**Saccharomyces cerevisiae BAR1, Barrierpepsin**

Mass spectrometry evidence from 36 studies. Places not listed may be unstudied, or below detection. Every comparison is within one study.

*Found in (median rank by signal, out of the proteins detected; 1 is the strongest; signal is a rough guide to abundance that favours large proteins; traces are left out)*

• cultured cells	no. 1500 of 3600 (30 studies, middle half 1100 to 2000)

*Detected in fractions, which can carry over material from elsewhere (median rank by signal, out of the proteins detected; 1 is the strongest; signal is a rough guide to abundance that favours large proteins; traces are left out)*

• cultured cells, soluble fraction	no. 700 of 2700 (1 study)

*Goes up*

• nitrogen limitation (C/N 30) vs carbon limitation [Saccharomyces cerevisiae chemostat cultures at dilution rate 0.2 per hour]: 1.6x (n=2)
• nitrogen limitation (C/N 50) vs carbon limitation [Saccharomyces cerevisiae chemostat cultures at dilution rate 0.2 per hour]: 1.9x (n=2)
• two-compartment scale-down system with glucose gradients vs single well-mixed chemostat [glucose-limited chemostat cultures of Saccharomyces cerevisiae CEN.PK113-7D]: 2.2x (n=18)
• tryptophan-lacking vs tryptophan-containing medium, both in hydroxyurea [ymr1∆ inp53∆ mutant Saccharomyces cerevisiae cells]: 1.5x (n=3)
• 8 mM DTT (2 h) vs untreated [whole-cell homogenate of Saccharomyces cerevisiae (strain SSY122) cells grown in SCD medium]: 5.6x (n=3)
• 2 ug/ml tunicamycin (3 h) vs untreated [whole-cell homogenate of Saccharomyces cerevisiae (strain SSY122) cells grown in SCD medium]: 4.7x (n=3)

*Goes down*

• rpn4 deletion vs wild type, both untreated [wild-type Saccharomyces cerevisiae cells grown in SCD medium]: 1.8x (n=4)
• Zeocin vs untreated, in wild-type cells [chromatin fraction of alpha-factor G1-arrested Saccharomyces cerevisiae cells]: 2x (n=3)
• PMR1 deletion vs wild type [Saccharomyces cerevisiae cells grown on synthetic minimal glucose medium for 24 h]: 1.3x (n=3)
• oleate vs glucose as carbon source [whole cells of Saccharomyces cerevisiae strain BY4741]: 2x (n=4)
• prior heat shock vs no heat shock, 1 h glucose starvation with antimycin A [haploid Saccharomyces cerevisiae cells grown in SCD medium]: 2.1x (n=4)

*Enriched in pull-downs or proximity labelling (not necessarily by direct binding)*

• HA-PUB1 mutant N pull-down vs background control pull-down [anti-HA pull-downs from Saccharomyces cerevisiae cell lysates]: quantified only in PUB1 mutant N (n=5)